Homo sapiens cDNA, FLJ94229, highly similar to Homo sapiens heterogeneous nuclear ribonucleoprotein L (HNRPL),mRNA (B2R959)

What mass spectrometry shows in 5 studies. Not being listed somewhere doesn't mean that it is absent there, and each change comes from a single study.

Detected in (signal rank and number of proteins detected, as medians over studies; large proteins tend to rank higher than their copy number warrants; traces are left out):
• H9 embryonic stem cells; #56 of 4600 (1 study)
• coronary artery smooth muscle cells; #490 of 3700 (2 studies)
• HEK293 cells; #5700 of 8200 (1 study)

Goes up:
• human HT-29 colorectal adenocarcinoma cells; 50 µM mitragynine (24 h) vs DMSO vehicle: 2x (n=5)